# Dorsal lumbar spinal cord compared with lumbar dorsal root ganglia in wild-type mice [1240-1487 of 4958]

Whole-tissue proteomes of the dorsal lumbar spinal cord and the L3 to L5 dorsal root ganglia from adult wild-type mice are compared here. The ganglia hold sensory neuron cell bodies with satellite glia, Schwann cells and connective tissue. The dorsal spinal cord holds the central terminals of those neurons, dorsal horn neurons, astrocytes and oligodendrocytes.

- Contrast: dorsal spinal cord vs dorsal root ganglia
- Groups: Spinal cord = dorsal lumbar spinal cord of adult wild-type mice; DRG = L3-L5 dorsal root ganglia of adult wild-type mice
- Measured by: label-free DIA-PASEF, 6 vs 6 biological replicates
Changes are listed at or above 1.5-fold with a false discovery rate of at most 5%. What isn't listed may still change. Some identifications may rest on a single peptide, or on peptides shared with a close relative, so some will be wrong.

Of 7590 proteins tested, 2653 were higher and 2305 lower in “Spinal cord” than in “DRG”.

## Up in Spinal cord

| gene | description | fold | replicates agreeing | q |
| --- | --- | --- | --- | --- |
| Shc3 | SHC-transforming protein 3 | 5.1× | 6/6 | 2e-08 |
| Soga3 |  | 5× | 6/6 | 3e-14 |
| Cdc42se2 | CDC42 small effector protein 2 | 5× | 6/6 | 1e-11 |
| Mrpl43 | Large ribosomal subunit protein mL43 | 5× | 6/6 | 2e-08 |
| Gria4 | Glutamate receptor 4 | 5× | 6/6 | 2e-11 |
| Prickle2 | Prickle-like protein 2 | 5× | 6/6 | 4e-11 |
| Mt-Cyb | Cytochrome b | 5× | 6/6 | 3e-10 |
| Prpsap2 | Phosphoribosyl pyrophosphate synthase-associated protein 2 | 5× | 6/6 | 1e-14 |
| Scamp1 | Secretory carrier-associated membrane protein 1 | 5× | 6/6 | 6e-12 |
| Hdac11 | Histone deacetylase 11 | 5× | 6/6 | 2e-08 |
| Lin7b | Protein lin-7 homolog B | 4.9× | 6/6 | 7e-10 |
| Thy1 | Thy-1 membrane glycoprotein | 4.9× | 6/6 | 4e-11 |
| Maob | Amine oxidase [flavin-containing] B | 4.9× | 6/6 | 4e-13 |
| Rab3a | Ras-related protein Rab-3A | 4.9× | 6/6 | 1e-09 |
| Slc4a10 | Sodium-driven chloride bicarbonate exchanger | 4.9× | 6/6 | 1e-08 |
| GOLGA7B | Golgin subfamily A member 7B | 4.9× | 6/6 | 3e-11 |
| Rftn1 | Raftlin | 4.9× | 6/6 | 2e-13 |
| Phyhip/Phyhipl | Phytanoyl-CoA hydroxylase-interacting protein | 4.9× | 6/6 | 1e-09 |
| Gpm6b | Neuronal membrane glycoprotein M6-b | 4.9× | 6/6 | 6e-12 |
| Pde2a | cGMP-dependent 3',5'-cyclic phosphodiesterase | 4.9× | 6/6 | 6e-14 |
| Pam | Peptidyl-glycine alpha-amidating monooxygenase | 4.9× | 6/6 | 3e-14 |
| Glmn | Glomulin | 4.9× | 6/6 | 7e-11 |
| Nlgn3 | Neuroligin-3 | 4.8× | 6/6 | 1e-12 |
| Thsd7a | Thrombospondin type-1 domain-containing protein 7A | 4.8× | 6/6 | 7e-14 |
| Map6 | Microtubule-associated protein 6 | 4.8× | 6/6 | 2e-13 |
| Dync2i2 | Cytoplasmic dynein 2 intermediate chain 2 | 4.8× | 6/6 | 3e-11 |
| Ndufa4 | Cytochrome c oxidase subunit NDUFA4 | 4.8× | 6/6 | 3e-12 |
| Kif3b | Kinesin-like protein KIF3B | 4.8× | 6/6 | 6e-14 |
| Ppp1r13b | Apoptosis-stimulating of p53 protein 1 | 4.8× | 6/6 | 2e-12 |
| Atp6v1d | V-type proton ATPase subunit D | 4.8× | 6/6 | 4e-13 |
| Flrt3 | Leucine-rich repeat transmembrane protein FLRT3 | 4.8× | 6/6 | 3e-10 |
| Atp8a1 | Phospholipid-transporting ATPase IA | 4.7× | 6/6 | 1e-14 |
| Crat | Carnitine O-acetyltransferase | 4.7× | 6/6 | 4e-15 |
| Rbm4 | RNA-binding protein 4 | 4.7× | 6/6 | 2e-12 |
| Rab31 | Ras-related protein Rab-31 | 4.7× | 6/6 | 1e-13 |
| Lgi3 | Leucine-rich repeat LGI family member 3 | 4.7× | 6/6 | 1e-10 |
| Palm2 |  | 4.7× | 6/6 | 5e-13 |
| Dpp6 | A-type potassium channel modulatory protein DPP6 | 4.6× | 6/6 | 2e-14 |
| Slc12a6 | Solute carrier family 12 member 6 | 4.6× | 6/6 | 1e-11 |
| Polr2m | DNA-directed RNA polymerase II subunit GRINL1A | 4.6× | 6/6 | 4e-09 |
| Pde1a | Dual specificity calcium/calmodulin-dependent 3',5'-cyclic nucleotide phosphodiesterase 1A | 4.6× | 6/6 | 7e-12 |
| Ppp3cb | Serine/threonine-protein phosphatase 2B catalytic subunit beta isoform | 4.6× | 6/6 | 3e-12 |
| Dgkq | Diacylglycerol kinase theta | 4.6× | 6/6 | 1e-12 |
| Pex5l | PEX5-related protein | 4.6× | 6/6 | 2e-13 |
| Dpys | Dihydropyrimidinase | 4.6× | 6/6 | 3e-09 |
| Pdxk | Pyridoxal kinase | 4.6× | 6/6 | 5e-14 |
| Atg4d | Cysteine protease ATG4D | 4.6× | 6/6 | 5e-07 |
| Slc9a7 | Sodium/hydrogen exchanger 7 | 4.5× | 6/6 | 8e-14 |
| Etnppl | Ethanolamine-phosphate phospho-lyase | 4.5× | 6/6 | 9e-09 |
| Phyhipl | Phytanoyl-CoA hydroxylase-interacting protein-like | 4.5× | 6/6 | 2e-14 |
| Mt1 | Metallothionein-1 | 4.5× | 6/6 | 3e-05 |
| Cntnap2 | Contactin-associated protein-like 2 | 4.5× | 6/6 | 2e-12 |
| Napb | Beta-soluble NSF attachment protein | 4.5× | 6/6 | 5e-12 |
| Atp6v1f | V-type proton ATPase subunit F | 4.5× | 6/6 | 1e-10 |
| Wasf3 | Actin-binding protein WASF3 | 4.5× | 6/6 | 5e-12 |
| Ptprd/Ptprf | Receptor-type tyrosine-protein phosphatase delta | 4.5× | 6/6 | 1e-11 |
| Dynll2 | Dynein light chain 2, cytoplasmic | 4.5× | 6/6 | 3e-06 |
| Nlgn1/Nlgn2 | Neuroligin-1 | 4.4× | 6/6 | 4e-12 |
| Plxna4 | Plexin-A4 | 4.4× | 6/6 | 5e-11 |
| Lgi1 | Leucine-rich glioma-inactivated protein 1 | 4.4× | 6/6 | 4e-12 |
| Anks1b | Ankyrin repeat and sterile alpha motif domain-containing protein 1B | 4.4× | 6/6 | 7e-09 |
| Tbc1d24 | TBC1 domain family member 24 | 4.4× | 6/6 | 3e-13 |
| Bicd2 | Protein bicaudal D homolog 2 | 4.4× | 6/6 | 7e-14 |
| Asap2 | Arf-GAP with SH3 domain, ANK repeat and PH domain-containing protein 2 | 4.4× | 6/6 | 3e-12 |
| Atp6ap1 | V-type proton ATPase subunit S1 | 4.4× | 6/6 | 3e-14 |
| Kcna2 | Potassium voltage-gated channel subfamily A member 2 | 4.4× | 6/6 | 1e-08 |
| Tspan9 | Tetraspanin-9 | 4.4× | 6/6 | 6e-13 |
| Aldh1l1 | Cytosolic 10-formyltetrahydrofolate dehydrogenase | 4.4× | 6/6 | 1e-14 |
| Slc20a1 | Sodium-dependent phosphate transporter 1 | 4.4× | 6/6 | 1e-11 |
| Ptprt | Receptor-type tyrosine-protein phosphatase T | 4.4× | 6/6 | 3e-09 |
| Qdpr | Dihydropteridine reductase | 4.4× | 6/6 | 1e-11 |
| Lgi2 | Leucine-rich repeat LGI family member 2 | 4.4× | 6/6 | 7e-13 |
| Nrn1 | Neuritin | 4.3× | 6/6 | 9e-09 |
| Ahcyl2 | Putative adenosylhomocysteinase 3 | 4.3× | 6/6 | 4e-14 |
| Slc8a3 | Sodium/calcium exchanger 3 | 4.3× | 6/6 | 2e-06 |
| Afg1l | AFG1-like ATPase | 4.3× | 6/6 | 4e-13 |
| Mrpl2 | Large ribosomal subunit protein uL2m | 4.3× | 6/6 | 5e-13 |
| Grm7 | Metabotropic glutamate receptor 7 | 4.3× | 6/6 | 4e-12 |
| Slitrk1 | SLIT and NTRK-like protein 1 | 4.3× | 6/6 | 2e-09 |
| Ndufa5 | NADH dehydrogenase [ubiquinone] 1 alpha subcomplex subunit 5 | 4.3× | 6/6 | 3e-09 |
| Erc1 | ELKS/Rab6-interacting/CAST family member 1 | 4.3× | 6/6 | 9e-13 |
| Bdh1 | D-beta-hydroxybutyrate dehydrogenase, mitochondrial | 4.3× | 6/6 | 8e-13 |
| Rab11fip2 | Rab11 family-interacting protein 2 | 4.3× | 6/6 | 4e-10 |

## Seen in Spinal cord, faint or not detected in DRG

| gene | protein name | replicates detected |
| --- | --- | --- |
| Cacng7 | Voltage-dependent calcium channel gamma-7 subunit | 6/6 |
| Podxl2 | Podocalyxin-like protein 2 | 6/6 |
| Gng4 | Guanine nucleotide-binding protein G(I)/G(S)/G(O) subunit gamma-4 | 6/6 |
| Kcna4 | Potassium voltage-gated channel subfamily A member 4 | 6/6 |
| Grin2b | Glutamate receptor ionotropic, NMDA 2B | 6/6 |
| Xkr6 | XK-related protein 6 | 6/6 |
| Baalc | Brain and acute leukemia cytoplasmic protein | 6/6 |
| Lrfn1 | Leucine-rich repeat and fibronectin type III domain-containing protein 1 | 6/6 |
| Shisa8 | Protein shisa-8 | 6/6 |
| Adcy1 | Adenylate cyclase type 1 | 6/6 |
| Nipal4 | Magnesium transporter NIPA4 | 6/6 |
| Ipcef1 | Interactor protein for cytohesin exchange factors 1 | 6/6 |
| Adgrb1 | Adhesion G protein-coupled receptor B1 | 6/6 |
| Neu4 | Sialidase-4 | 6/6 |
| Kdelr1/Kdelr2 | ER lumen protein-retaining receptor 1 | 6/6 |
| Kcnn1 | Small conductance calcium-activated potassium channel protein 1 | 5/6 |
| Crhbp | Corticotropin-releasing factor-binding protein | 6/6 |
| Igsf9b | Protein turtle homolog B | 6/6 |
| Nsmf | NMDA receptor synaptonuclear signaling and neuronal migration factor | 6/6 |
| Sugct | Succinyl-CoA:glutarate CoA-transferase | 6/6 |
| Ttc30a2 |  | 6/6 |
| Lrig1 | Leucine-rich repeats and immunoglobulin-like domains protein 1 | 6/6 |
| Tmem150c | Transmembrane protein 150C | 6/6 |
| Ss18l1 | Calcium-responsive transactivator | 6/6 |
| Kcnn2 | Small conductance calcium-activated potassium channel protein 2 | 6/6 |
| Erbb4 | Receptor tyrosine-protein kinase erbB-4 | 6/6 |
| Cdkl5 | Cyclin-dependent kinase-like 5 | 6/6 |
| Grin3a | Glutamate receptor ionotropic, NMDA 3A | 6/6 |
| Mrpl35 | Large ribosomal subunit protein bL35m | 6/6 |
| Myrip | Rab effector MyRIP | 6/6 |
| Kctd21 | BTB/POZ domain-containing protein KCTD21 | 6/6 |
| Pitpnm3 | Membrane-associated phosphatidylinositol transfer protein 3 | 6/6 |
| Rundc3b | RUN domain-containing protein 3B | 6/6 |
| Slc24a4 | Sodium/potassium/calcium exchanger 4 | 6/6 |
| Map3k12 | Mitogen-activated protein kinase kinase kinase 12 | 6/6 |
| Mrps18c | Small ribosomal subunit protein bS18m | 5/6 |
| Rgma | Repulsive guidance molecule A | 6/6 |
| Plekhh1 | Pleckstrin homology domain-containing family H member 1 | 6/6 |
| Phactr3 | Phosphatase and actin regulator 3 | 6/6 |
| Tmem88b |  | 6/6 |
| Azi2 | 5-azacytidine-induced protein 2 | 6/6 |
| Tyw5 | tRNA wybutosine-synthesizing protein 5 | 6/6 |
| Plcxd2 | PI-PLC X domain-containing protein 2 | 6/6 |
| Syt13 | Synaptotagmin-13 | 6/6 |
| Sh2d5 | SH2 domain-containing protein 5 | 6/6 |
| Unc5a | Netrin receptor UNC5A | 6/6 |
| Dnph1 | 5-hydroxymethyl-dUMP N-hydrolase | 6/6 |
| Tnfrsf21 | Tumor necrosis factor receptor superfamily member 21 | 6/6 |
| Dnajc12 | DnaJ homolog subfamily C member 12 | 6/6 |
| Shisa7 | Protein shisa-7 | 6/6 |
| Tspan4 | Tetraspanin-4 | 6/6 |
| Creg2 | Protein CREG2 | 6/6 |
| Gpr62 | G-protein coupled receptor 62 | 5/6 |
| Dcc | Netrin receptor DCC | 6/6 |
| Grm8 | Metabotropic glutamate receptor 8 | 6/6 |
| Mpv17l | Mpv17-like protein | 6/6 |
| Shroom1 | Protein Shroom1 | 6/6 |
| Ca7 | Carbonic anhydrase 7 | 5/6 |
| Galt | Galactose-1-phosphate uridylyltransferase | 5/6 |
| Ddx49 | Probable ATP-dependent RNA helicase DDX49 | 5/6 |
| Psd | PH and SEC7 domain-containing protein 1 | 6/6 |
| Kcnq3 | Potassium voltage-gated channel subfamily KQT member 3 | 6/6 |
| Efna3 | Ephrin-A3 | 6/6 |
| Acvr1b | Activin receptor type-1B | 6/6 |
| Slain1 | SLAIN motif-containing protein 1 | 6/6 |
| Zdbf2 | DBF4-type zinc finger-containing protein 2 homolog | 5/6 |
| Samd4a | Protein Smaug homolog 1 | 6/6 |
| Sppl2b | Signal peptide peptidase-like 2B | 6/6 |
| Insyn2a | Inhibitory synaptic factor 2A | 6/6 |
| Xkr4 | XK-related protein 4 | 6/6 |
| Ppp1r16b | Protein phosphatase 1 regulatory inhibitor subunit 16B | 6/6 |
| Sidt1 | SID1 transmembrane family member 1 | 6/6 |
| Osbp2 | Oxysterol-binding protein 2 | 6/6 |
| Klhdc7a | Kelch domain-containing protein 7A | 6/6 |
| Smim5 | Small integral membrane protein 5 | 6/6 |
| Brinp3 | BMP/retinoic acid-inducible neural-specific protein 3 | 6/6 |
| Kcnh1 | Voltage-gated delayed rectifier potassium channel KCNH1 | 6/6 |
| Rasal1 | RasGAP-activating-like protein 1 | 6/6 |
| Plat | Tissue-type plasminogen activator | 6/6 |
| Tox3/Tox4 | TOX high mobility group box family member 3 | 6/6 |
| Tmem145 | Transmembrane protein 145 | 6/6 |
| Rgn | Regucalcin | 6/6 |

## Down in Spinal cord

| gene | name | fold | replicates agreeing | q |
| --- | --- | --- | --- | --- |
| Gorasp2 | Golgi reassembly-stacking protein 2 | 4.3× | 6/6 | 4e-12 |
| Caprin1 | Caprin-1 | 4.3× | 6/6 | 3e-12 |
| Fmo5 | Flavin-containing monooxygenase 5 | 4.3× | 6/6 | 4e-10 |
| Lims1 | LIM and senescent cell antigen-like-containing domain protein 1 | 4.3× | 6/6 | 1e-08 |
| Card19 | Caspase recruitment domain-containing protein 19 | 4.3× | 6/6 | 4e-12 |
| Sntb2 | Beta-2-syntrophin | 4.3× | 6/6 | 4e-13 |
| Fgg | Fibrinogen gamma chain | 4.3× | 6/6 | 3e-07 |
| Rpl10a | Large ribosomal subunit protein uL1 | 4.3× | 6/6 | 6e-12 |
| Mgat2 | Alpha-1,6-mannosyl-glycoprotein 2-beta-N-acetylglucosaminyltransferase | 4.2× | 6/6 | 1e-09 |
| Rps17 | Small ribosomal subunit protein eS17 | 4.2× | 6/6 | 1e-09 |
| Sh3pxd2b | SH3 and PX domain-containing protein 2B | 4.2× | 6/6 | 9e-13 |
| Antxr2 | Anthrax toxin receptor 2 | 4.2× | 6/6 | 3e-12 |
| Hs2st1 | Heparan sulfate 2-O-sulfotransferase 1 | 4.2× | 6/6 | 4e-11 |
| Virma | Protein virilizer homolog | 4.2× | 2/2 | 2e-06 |
| Gga2 | ADP-ribosylation factor-binding protein GGA2 | 4.2× | 6/6 | 7e-09 |
| Arap1 | Arf-GAP with Rho-GAP domain, ANK repeat and PH domain-containing protein 1 | 4.2× | 6/6 | 7e-12 |
| Stard13 | StAR-related lipid transfer protein 13 | 4.2× | 6/6 | 5e-10 |
| IntS13 | Integrator complex subunit 13 | 4.2× | 6/6 | 2e-10 |
| Parva | Alpha-parvin | 4.2× | 6/6 | 7e-13 |
| Arhgef40 | Rho guanine nucleotide exchange factor 40 | 4.1× | 6/6 | 6e-14 |
| Hcls1 | Hematopoietic lineage cell-specific protein | 4.1× | 6/6 | 5e-11 |
| Rpl36a | Large ribosomal subunit protein eL42 | 4.1× | 6/6 | 8e-12 |
| Ttr | Transthyretin | 4.1× | 6/6 | 2e-08 |
| Fgd4 | FYVE, RhoGEF and PH domain-containing protein 4 | 4.1× | 2/2 | 2e-07 |
| Snx17 | Sorting nexin-17 | 4.1× | 6/6 | 6e-14 |
| Caskin2 | Caskin-2 | 4.1× | 6/6 | 3e-10 |
| Hmgb3 | High mobility group protein B3 | 4.1× | 6/6 | 3e-11 |
| Rpl21 | Large ribosomal subunit protein eL21 | 4.1× | 6/6 | 6e-11 |
| Qars1 | Glutamine--tRNA ligase | 4.1× | 6/6 | 4e-14 |
| Rpl17 | Large ribosomal subunit protein uL22 | 4.1× | 6/6 | 3e-11 |
| Aimp2 | Aminoacyl tRNA synthase complex-interacting multifunctional protein 2 | 4.1× | 6/6 | 2e-10 |
| Serpina1b/Serpina1d/Serpina1e | Alpha-1-antitrypsin 1-2 | 4.1× | 6/6 | 5e-05 |
| Cfd | Complement factor D | 4.1× | 5/5 | 4e-06 |
| Eif1ax | Eukaryotic translation initiation factor 1A, X-chromosomal | 4.1× | 6/6 | 1e-09 |
| Ctsb | Cathepsin B | 4.1× | 6/6 | 2e-12 |
| Glg1 | Golgi apparatus protein 1 | 4.1× | 6/6 | 4e-13 |
| Srek1 | Splicing regulatory glutamine/lysine-rich protein 1 | 4.1× | 6/6 | 4e-11 |
| Celf6 | CUGBP Elav-like family member 6 | 4× | 5/5 | 4e-10 |
| Cacna1h | Voltage-dependent T-type calcium channel subunit alpha-1H | 4× | 2/2 | 4e-06 |
| Rrp12 | RRP12-like protein | 4× | 6/6 | 1e-10 |
| Drp2 | Dystrophin-related protein 2 | 4× | 6/6 | 5e-09 |
| FAM120A | Constitutive coactivator of PPAR-gamma-like protein 1 | 4× | 6/6 | 4e-14 |
| Phykpl | 5-phosphohydroxy-L-lysine phospho-lyase | 4× | 5/5 | 5e-08 |
| Bcar3 | Breast cancer anti-estrogen resistance protein 3 homolog | 4× | 6/6 | 2e-10 |
| Rpl23 | Large ribosomal subunit protein uL14 | 4× | 6/6 | 4e-11 |
| B3glct | Beta-1,3-glucosyltransferase | 4× | 5/5 | 7e-08 |
| Smtn | Smoothelin | 4× | 2/2 | 3e-06 |
| Grcc10 | Protein C10 | 4× | 6/6 | 5e-08 |
| Tmf1 | TATA element modulatory factor | 4× | 6/6 | 1e-12 |
| Mme | Neprilysin | 4× | 6/6 | 4e-11 |
| Rps29 | Small ribosomal subunit protein uS14 | 4× | 6/6 | 3e-07 |
| Osbpl3 | Oxysterol-binding protein-related protein 3 | 4× | 6/6 | 2e-11 |
| Saal1 | Protein SAAL1 | 3.9× | 6/6 | 2e-08 |
| Rnaset2a/Rnaset2b | Ribonuclease T2-A | 3.9× | 2/2 | 5e-05 |
| Avil | Advillin | 3.9× | 6/6 | 4e-12 |
| Slc27a3 | Long-chain fatty acid transport protein 3 | 3.9× | 2/2 | 2e-08 |
| Lnpep | Leucyl-cystinyl aminopeptidase | 3.9× | 6/6 | 4e-13 |
| Ints1 | Integrator complex subunit 1 | 3.9× | 6/6 | 2e-11 |
| Cnnm3 | Metal transporter CNNM3 | 3.9× | 6/6 | 5e-13 |
| Fgb | Fibrinogen beta chain | 3.9× | 6/6 | 3e-07 |
| Ece1 | Endothelin-converting enzyme 1 | 3.9× | 6/6 | 2e-10 |
| Cemip2 | Cell surface hyaluronidase | 3.9× | 6/6 | 2e-10 |
| Arpc1b | Actin-related protein 2/3 complex subunit 1B | 3.9× | 6/6 | 9e-12 |
| Clec3b | Tetranectin | 3.9× | 5/5 | 2e-07 |
| Ehd4 | EH domain-containing protein 4 | 3.9× | 6/6 | 4e-13 |
| Os9 | Protein OS-9 | 3.9× | 6/6 | 4e-13 |
| Dgkh | Diacylglycerol kinase eta | 3.8× | 6/6 | 1e-13 |
| Ggt5 | Glutathione hydrolase 5 proenzyme | 3.8× | 6/6 | 9e-09 |
| Ano6 | Anoctamin-6 | 3.8× | 6/6 | 1e-11 |
| Ufsp2 | Ufm1-specific protease 2 | 3.8× | 6/6 | 1e-12 |
| Tmod3 | Tropomodulin-3 | 3.8× | 6/6 | 5e-12 |
| Apoh | Beta-2-glycoprotein 1 | 3.8× | 6/6 | 9e-10 |
| Tf | Serotransferrin | 3.8× | 6/6 | 7e-11 |
| Naa25 | N-alpha-acetyltransferase 25, NatB auxiliary subunit | 3.8× | 6/6 | 6e-13 |
| Peak1 | Inactive tyrosine-protein kinase PEAK1 | 3.8× | 6/6 | 6e-09 |
| Ankfy1 | Rabankyrin-5 | 3.8× | 6/6 | 1e-12 |
| Rpl24 | Large ribosomal subunit protein eL24 | 3.8× | 6/6 | 7e-12 |
| Rplp1 | Large ribosomal subunit protein P1 | 3.8× | 6/6 | 1e-09 |
| Vim | Vimentin | 3.8× | 6/6 | 3e-09 |
| Rps16 | Small ribosomal subunit protein uS9 | 3.8× | 6/6 | 1e-12 |
| Bcat2 | Branched-chain-amino-acid aminotransferase, mitochondrial | 3.7× | 6/6 | 2e-12 |
| Unc45a | Protein unc-45 homolog A | 3.7× | 6/6 | 1e-12 |
| Nol3 | Nucleolar protein 3 | 3.7× | 6/6 | 1e-09 |